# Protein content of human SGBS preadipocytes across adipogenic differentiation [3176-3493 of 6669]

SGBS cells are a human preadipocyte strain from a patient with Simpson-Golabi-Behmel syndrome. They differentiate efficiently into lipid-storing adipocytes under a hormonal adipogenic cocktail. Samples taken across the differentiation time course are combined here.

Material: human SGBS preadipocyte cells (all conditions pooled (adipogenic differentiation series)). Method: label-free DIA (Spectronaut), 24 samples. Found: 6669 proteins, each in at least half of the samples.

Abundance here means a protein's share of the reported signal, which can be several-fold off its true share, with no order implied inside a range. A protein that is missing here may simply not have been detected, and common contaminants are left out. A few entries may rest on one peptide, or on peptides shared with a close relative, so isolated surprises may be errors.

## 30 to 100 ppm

| gene | protein |
| --- | --- |
| ARL6IP4 | ADP-ribosylation factor-like protein 6-interacting protein 4 |
| BCAP29 | B-cell receptor-associated protein 29 |
| C1orf198 | Uncharacterized protein C1orf198 |
| C1S | Complement C1s subcomponent |
| CCDC93 | Coiled-coil domain-containing protein 93 |
| CERT1 | Ceramide transfer protein |
| CHP1 | Calcineurin B homologous protein 1 |
| CLCC1 | Chloride channel CLIC-like protein 1 |
| COG3 | Conserved oligomeric Golgi complex subunit 3 |
| CSRP2 | Cysteine and glycine-rich protein 2 |
| DHRS11 | Dehydrogenase/reductase SDR family member 11 |
| DPYD | Dihydropyrimidine dehydrogenase [NADP(+)] |
| DTX3L | E3 ubiquitin-protein ligase DTX3L |
| EIF4G3 | Isoform of O43432, Eukaryotic translation initiation factor 4 gamma 3 |
| EXOSC9 | Exosome complex component RRP45 |
| FBXL8 | F-box/LRR-repeat protein 8 |
| FDX2 | Ferredoxin-2, mitochondrial |
| GPX3 | Glutathione peroxidase 3 |
| HDDC2 | 5'-deoxynucleotidase HDDC2 |
| IK | Protein Red |
| MTARC2 | Mitochondrial amidoxime reducing component 2 |
| NRP1 | Neuropilin-1 |
| PRKCB | Protein kinase C beta type |
| SHOC2 | Leucine-rich repeat protein SHOC-2 |
| SLC27A4 | Long-chain fatty acid transport protein 4 |
| SNRPC | U1 small nuclear ribonucleoprotein C |
| SNX21 | Sorting nexin-21 |
| SNX24 | Sorting nexin-24 |
| TIMM22 | Mitochondrial import inner membrane translocase subunit Tim22 |
| TM7SF2 | Delta(14)-sterol reductase TM7SF2 |
| TRABD | TraB domain-containing protein |
| VAMP4 | Vesicle-associated membrane protein 4 |

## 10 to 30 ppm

| gene | protein |
| --- | --- |
| AAGAB | Alpha- and gamma-adaptin-binding protein p34 |
| ABCD3 | ATP-binding cassette sub-family D member 3 |
| ABCF2 | ATP-binding cassette sub-family F member 2 |
| ABRAXAS2 | BRISC complex subunit Abraxas 2 |
| ACTN4 | Isoform of O43707, Calponin-homology (CH) domain-containing protein |
| ADAM10 | Disintegrin and metalloproteinase domain-containing protein 10 |
| ADAMTSL4 | ADAMTS-like protein 4 |
| ADGRE5 | Adhesion G protein-coupled receptor E5 |
| ADGRL2 | Adhesion G protein-coupled receptor L2 |
| AFAP1 | Actin filament-associated protein 1 |
| AGO2 | Protein argonaute-2 |
| AKT1S1 | Proline-rich AKT1 substrate 1 |
| ANKRD35 | Ankyrin repeat domain-containing protein 35 |
| ANKRD44 | Serine/threonine-protein phosphatase 6 regulatory ankyrin repeat subunit B |
| ANO6 | Anoctamin-6 |
| ANXA3 | Annexin A3 |
| AQP3 | Aquaporin-3 |
| ARFGAP1 | ADP-ribosylation factor GTPase-activating protein 1 |
| ARFGAP3 | ADP-ribosylation factor GTPase-activating protein 3 |
| ARMCX1 | Armadillo repeat-containing X-linked protein 1 |
| ARRB1 | Beta-arrestin-1 |
| ATG4B | Cysteine protease ATG4B |
| ATP6V0A2 | V-type proton ATPase 116 kDa subunit a 2 |
| ATPAF1 | ATP synthase mitochondrial F1 complex assembly factor 1 |
| ATXN3 | Ataxin-3 |
| BABAM1 | BRISC and BRCA1-A complex member 1 |
| BAG5 | BAG family molecular chaperone regulator 5 |
| BID | BH3-interacting domain death agonist |
| BLOC1S4 | Biogenesis of lysosome-related organelles complex 1 subunit 4 |
| BPNT1 | 3'(2'),5'-bisphosphate nucleotidase 1 |
| BRK1 | Protein BRICK1 |
| C11orf54 | Ester hydrolase C11orf54 |
| C4A | Complement C4-A |
| C6orf120 | UPF0669 protein C6orf120 |
| CA5B | Carbonic anhydrase 5B, mitochondrial |
| CAMLG | Guided entry of tail-anchored proteins factor CAMLG |
| CASP4 | Caspase-4 |
| CCN1 | CCN family member 1 |
| CDC16 | Cell division cycle protein 16 homolog |
| CDC42EP5 | Cdc42 effector protein 5 |
| CDH11 | Cadherin-11 |
| CDK5 | Cyclin-dependent kinase 5 |
| CDKN2C | Cyclin-dependent kinase 4 inhibitor C |
| CEBPB | CCAAT/enhancer-binding protein beta |
| CELF1 | CUGBP Elav-like family member 1 |
| CEP43 | Centrosomal protein 43 |
| CKMT2 | Creatine kinase S-type, mitochondrial |
| CLEC3B | Tetranectin |
| CNOT2 | CCR4-NOT transcription complex subunit 2 |
| COMMD6 | COMM domain-containing protein 6 |
| CPM | Carboxypeptidase M |
| CPSF3 | Cleavage and polyadenylation specificity factor subunit 3 |
| CPT1A | Carnitine O-palmitoyltransferase 1, liver isoform |
| CROCC | Rootletin |
| CSTF2T | Cleavage stimulation factor subunit 2 tau variant |
| CTBS | Di-N-acetylchitobiase |
| CTPS2 | CTP synthase 2 |
| CYSTM1 | Cysteine-rich and transmembrane domain-containing protein 1 |
| DAZAP1 | DAZ-associated protein 1 |
| DCAF6 | DDB1- and CUL4-associated factor 6 |
| DCTN6 | Dynactin subunit 6 |
| DDR2 | Discoidin domain-containing receptor 2 |
| DDRGK1 | DDRGK domain-containing protein 1 |
| DDX42 | ATP-dependent RNA helicase DDX42 |
| DHRS3 | Short-chain dehydrogenase/reductase 3 |
| DIS3 | Exosome complex exonuclease RRP44 |
| DNAJA3 | DnaJ homolog subfamily A member 3, mitochondrial |
| DOCK7 | Dedicator of cytokinesis protein 7 |
| DPP4 | Dipeptidyl peptidase 4 |
| DTNBP1 | Dysbindin |
| DYNLT1 | Dynein light chain Tctex-type 1 |
| EEFSEC | Selenocysteine-specific elongation factor |
| EFR3A | Protein EFR3 homolog A |
| ELMO2 | Engulfment and cell motility protein 2 |
| EML1 | Echinoderm microtubule-associated protein-like 1 |
| ENO2 | Gamma-enolase |
| ERI3 | ERI1 exoribonuclease 3 |
| EXD2 | Exonuclease 3'-5' domain-containing protein 2 |
| EXOSC7 | Exosome complex component RRP42 |
| EYA3 | Protein phosphatase EYA3 |
| FAR2 | Fatty acyl-CoA reductase 2 |
| FBLN1 | Fibulin-1 |
| FBXO3 | F-box only protein 3 |
| FMNL1 | Formin-like protein 1 |
| FOXRED1 | FAD-dependent oxidoreductase domain-containing protein 1 |
| FRMD4A | FERM domain-containing protein 4A |
| FUCA1 | Tissue alpha-L-fucosidase |
| FYCO1 | FYVE and coiled-coil domain-containing protein 1 |
| G6PC3 | Glucose-6-phosphatase 3 |
| GDAP2 | Ganglioside-induced differentiation-associated protein 2 |
| GFPT2 | Glutamine--fructose-6-phosphate aminotransferase [isomerizing] 2 |
| GIT2 | ARF GTPase-activating protein GIT2 |
| GLA | Alpha-galactosidase A |
| GLMP | Glycosylated lysosomal membrane protein |
| GLT8D1 | Glycosyltransferase 8 domain-containing protein 1 |
| GOLPH3L | Golgi phosphoprotein 3-like |
| GRB2 | Growth factor receptor-bound protein 2 |
| GYG2 | Glycogenin-2 |
| H3C15 | Histone H3.2 |
| HARS2 | Histidine--tRNA ligase, mitochondrial |
| HAT1 | Histone acetyltransferase type B catalytic subunit |
| HCFC1 | Host cell factor 1 |
| HECTD3 | E3 ubiquitin-protein ligase HECTD3 |
| HMGCR | 3-hydroxy-3-methylglutaryl-coenzyme A reductase |
| HRAS | GTPase HRas |
| HSDL1 | Inactive hydroxysteroid dehydrogenase-like protein 1 |
| HSPA14 | Heat shock 70 kDa protein 14 |
| HYPK | Huntingtin-interacting protein K |
| IFI35 | Interferon-induced 35 kDa protein |
| IGBP1 | Immunoglobulin-binding protein 1 |
| IGF2BP2 | Insulin-like growth factor 2 mRNA-binding protein 2 |
| IGFBP3 | Insulin-like growth factor-binding protein 3 |
| IKBKG | NF-kappa-B essential modulator |
| IMPACT | Protein IMPACT |
| IPO11 | Importin-11 |
| IQGAP2 | Ras GTPase-activating-like protein IQGAP2 |
| IRF2BPL | Probable E3 ubiquitin-protein ligase IRF2BPL |
| ITGA3 | Integrin alpha-3 |
| ITPR3 | Inositol 1,4,5-trisphosphate-gated calcium channel ITPR3 |
| KIFBP | KIF-binding protein |
| LAS1L | Ribosomal biogenesis protein LAS1L |
| LMAN2L | VIP36-like protein |
| LMO7 | LIM domain only protein 7 |
| LPAR1 | Lysophosphatidic acid receptor 1 |
| LPCAT1 | Lysophosphatidylcholine acyltransferase 1 |
| LRRN4CL | LRRN4 C-terminal-like protein |
| LSM14B | Protein LSM14 homolog B |
| LSM2 | U6 snRNA-associated Sm-like protein LSm2 |
| LSM4 | U6 snRNA-associated Sm-like protein LSm4 |
| LSM6 | U6 snRNA-associated Sm-like protein LSm6 |
| LUC7L | Putative RNA-binding protein Luc7-like 1 |
| LYN | Tyrosine-protein kinase Lyn |
| MACROH2A2 | Core histone macro-H2A.2 |
| MAN1B1 | Endoplasmic reticulum mannosyl-oligosaccharide 1,2-alpha-mannosidase |
| MAOA | Amine oxidase [flavin-containing] A |
| MAP3K20 | Mitogen-activated protein kinase kinase kinase 20 |
| MAPK11 | Mitogen-activated protein kinase 11 |
| MARCHF5 | E3 ubiquitin-protein ligase MARCHF5 |
| MFN1 | Mitofusin-1 |
| Mgu | Uroporphyrinogen-III synthase |
| MINPP1 | Multiple inositol polyphosphate phosphatase 1 |
| MRAS | Ras-related protein M-Ras |
| MROH2B | Maestro heat-like repeat-containing protein family member 2B |
| MRPL20 | Large ribosomal subunit protein bL20m |
| MRPL23 | Large ribosomal subunit protein uL23m |
| MRPL24 | Large ribosomal subunit protein uL24m |
| MRPL27 | Large ribosomal subunit protein bL27m |
| MRPL34 | Large ribosomal subunit protein bL34m |
| MRPL35 | Large ribosomal subunit protein bL35m |
| MRPS15 | Small ribosomal subunit protein uS15m |
| MRPS30 | Large ribosomal subunit protein mL65 |
| MRPS5 | Small ribosomal subunit protein uS5m |
| MSI2 | RNA-binding protein Musashi homolog 2 |
| MTFR1 | Mitochondrial fission regulator 1 |
| MYCBP | c-Myc-binding protein |
| NAA20 | N-alpha-acetyltransferase 20 |
| NAA30 | N-alpha-acetyltransferase 30 |
| NAA50 | N-alpha-acetyltransferase 50 |
| NCEH1 | Neutral cholesterol ester hydrolase 1 |
| NCK1 | SH2/SH3 adapter protein NCK1 |
| NFIB | Nuclear factor 1 B-type |
| NFKB2 | Nuclear factor NF-kappa-B p100 subunit |
| NHLRC3 | NHL repeat-containing protein 3 |
| NIFK | MKI67 FHA domain-interacting nucleolar phosphoprotein |
| NIP7 | 60S ribosome subunit biogenesis protein NIP7 homolog |
| NME3 | Nucleoside diphosphate kinase 3 |
| NMT2 | Glycylpeptide N-tetradecanoyltransferase 2 |
| NOLC1 | Nucleolar and coiled-body phosphoprotein 1 |
| NRN1 | Neuritin |
| NTPCR | Cancer-related nucleoside-triphosphatase |
| NUBP2 | Cytosolic Fe-S cluster assembly factor NUBP2 |
| NUP107 | Nuclear pore complex protein Nup107 |
| ORMDL3 | ORM1-like protein 3 |
| PALMD | Palmdelphin |
| PBLD | Phenazine biosynthesis-like domain-containing protein |
| PDCD11 | Protein RRP5 homolog |
| PDCL3 | Phosducin-like protein 3 |
| PDE4DIP | Myomegalin |
| PHLDB2 | Pleckstrin homology-like domain family B member 2 |
| PI4K2A | Phosphatidylinositol 4-kinase type 2-alpha |
| PI4KA | Phosphatidylinositol 4-kinase alpha |
| PIK3C3 | Phosphatidylinositol 3-kinase catalytic subunit type 3 |
| PIK3R1 | Phosphatidylinositol 3-kinase regulatory subunit alpha |
| PIP4P2 | Type 2 phosphatidylinositol 4,5-bisphosphate 4-phosphatase |
| PNKP | Bifunctional polynucleotide phosphatase/kinase |
| PNPLA8 | Calcium-independent phospholipase A2-gamma |
| POLR2E | DNA-directed RNA polymerases I, II, and III subunit RPABC1 |
| POLR2I | DNA-directed RNA polymerase II subunit RPB9 |
| POP4 | Ribonuclease P protein subunit p29 |
| PPM1G | Protein phosphatase 1G |
| PPOX | Protoporphyrinogen oxidase |
| PPP1R18 | Phostensin |
| PPP1R21 | Protein phosphatase 1 regulatory subunit 21 |
| PPP1R9B | Neurabin-2 |
| PRPF6 | Pre-mRNA-processing factor 6 |
| PRRC2A | Protein PRRC2A |
| PTER | N-acetyltaurine hydrolase |
| PTP4A2 | Protein tyrosine phosphatase type IVA 2 |
| PTPN1 | Tyrosine-protein phosphatase non-receptor type 1 |
| PTPRM | Receptor-type tyrosine-protein phosphatase mu |
| PVR | Isoform of P15151, Poliovirus receptor |
| PXMP2 | Peroxisomal membrane protein 2 |
| RAB11FIP5 | Isoform of Q9BXF6, Rab11 family-interacting protein 5 |
| RAB27A | Ras-related protein Rab-27A |
| RANBP3 | Ran-binding protein 3 |
| RDH5 | Retinol dehydrogenase 5 |
| RHOB | Rho-related GTP-binding protein RhoB |
| RHOG | Rho-related GTP-binding protein RhoG |
| RIOK3 | Serine/threonine-protein kinase RIO3 |
| RIPOR1 | Rho family-interacting cell polarization regulator 1 |
| RMND5A | E3 ubiquitin-protein transferase RMND5A |
| RNF114 | E3 ubiquitin-protein ligase RNF114 |
| RNPS1 | RNA-binding protein with serine-rich domain 1 |
| RRAGA | Ras-related GTP-binding protein A |
| SCAF8 | SR-related and CTD-associated factor 8 |
| SCFD1 | Sec1 family domain-containing protein 1 |
| SDF2 | Stromal cell-derived factor 2 |
| SDF2L1 | Stromal cell-derived factor 2-like protein 1 |
| SEC24B | Protein transport protein Sec24B |
| SEC61A2 | Protein transport protein Sec61 subunit alpha isoform 2 |
| SEH1L | Nucleoporin SEH1 |
| SETD7 | Histone-lysine N-methyltransferase SETD7 |
| SFT2D2 | Vesicle transport protein SFT2B |
| SGCD | Delta-sarcoglycan |
| SIL1 | Nucleotide exchange factor SIL1 |
| SLC16A3 | Monocarboxylate transporter 4 |
| SLC7A5 | Large neutral amino acids transporter small subunit 1 |
| SNW1 | SNW domain-containing protein 1 |
| SNX8 | Sorting nexin-8 |
| SPATA20 | Spermatogenesis-associated protein 20 |
| SPATA31D3 | Spermatogenesis-associated protein 31D3 |
| SPG7 | Mitochondrial inner membrane m-AAA protease component paraplegin |
| SPRYD4 | SPRY domain-containing protein 4 |
| SPRYD7 | SPRY domain-containing protein 7 |
| SPTA1 | Spectrin alpha chain, erythrocytic 1 |
| SRRM1 | Serine/arginine repetitive matrix protein 1 |
| SRSF5 | Serine/arginine-rich splicing factor 5 |
| STAG2 | Cohesin subunit SA-2 |
| STEAP3 | Metalloreductase STEAP3 |
| STK11IP | Serine/threonine-protein kinase 11-interacting protein |
| STK38 | Serine/threonine-protein kinase 38 |
| STON1 | Stonin-1 |
| STX12 | Syntaxin-12 |
| STX18 | Syntaxin-18 |
| SUPT6H | Transcription elongation factor SPT6 |
| TAB1 | TGF-beta-activated kinase 1 and MAP3K7-binding protein 1 |
| TBC1D4 | TBC1 domain family member 4 |
| TBCE | Tubulin-specific chaperone E |
| TBCK | TBC domain-containing protein kinase-like protein |
| TBK1 | Serine/threonine-protein kinase TBK1 |
| TCEAL4 | Transcription elongation factor A protein-like 4 |
| TCF25 | Ribosome quality control complex subunit TCF25 |
| TEX264 | Testis-expressed protein 264 |
| TGFB1I1 | Transforming growth factor beta-1-induced transcript 1 protein |
| THUMPD1 | THUMP domain-containing protein 1 |
| THYN1 | Thymocyte nuclear protein 1 |
| TIMP3 | Metalloproteinase inhibitor 3 |
| TMBIM1 | Protein lifeguard 3 |
| TMEM131 | Transmembrane protein 131 |
| TMEM63B | Mechanosensitive cation channel TMEM63B |
| TNPO3 | Transportin-3 |
| TRAPPC12 | Trafficking protein particle complex subunit 12 |
| TRARG1 | Trafficking regulator of GLUT4 1 |
| TRIM21 | E3 ubiquitin-protein ligase TRIM21 |
| TUBGCP3 | Gamma-tubulin complex component 3 |
| TUSC3 | Dolichyl-diphosphooligosaccharide--protein glycosyltransferase subunit TUSC3 |
| TXLNA | Alpha-taxilin |
| UBE2G2 | Ubiquitin-conjugating enzyme E2 G2 |
| UBE2Q1 | Ubiquitin-conjugating enzyme E2 Q1 |
| UBL7 | Ubiquitin-like protein 7 |
| UFSP2 | Ufm1-specific protease 2 |
| UMAD1 | UBAP1-MVB12-associated (UMA)-domain containing protein 1 |
| VASP | Vasodilator-stimulated phosphoprotein |
| VPS13C | Intermembrane lipid transfer protein VPS13C |
| VPS33B | Vacuolar protein sorting-associated protein 33B |
| VPS39 | Vam6/Vps39-like protein |
| VPS52 | Vacuolar protein sorting-associated protein 52 homolog |
| WASHC3 | WASH complex subunit 3 |
| WDR26 | Isoform of Q9H7D7, WD repeat-containing protein 26 |
| WDR91 | WD repeat-containing protein 91 |
| XIAP | E3 ubiquitin-protein ligase XIAP |
| XPNPEP3 | Xaa-Pro aminopeptidase 3 |
| YTHDF1 | YTH domain-containing family protein 1 |
| ZC3HAV1 | Zinc finger CCCH-type antiviral protein 1 |
| ZFAND5 | AN1-type zinc finger protein 5 |
| ZFYVE19 | Abscission/NoCut checkpoint regulator |